Title: CCDC137 (Coiled-coil domain containing 137), Chlorocebus sabaeus

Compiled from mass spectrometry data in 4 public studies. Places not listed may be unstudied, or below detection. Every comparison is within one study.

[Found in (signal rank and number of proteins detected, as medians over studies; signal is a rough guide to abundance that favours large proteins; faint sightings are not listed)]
Vero E6 cells; rank 1900 of 5100 (2 studies, 1700 to 2100)
COS-7 cells; rank 3000 of 7900 (1 study)
Vero E6 cells (Chlorocebus sabaeus with Severe acute respiratory syndrome coronavirus 2); rank 2300 of 4400 (3 studies, 1900 to 2400)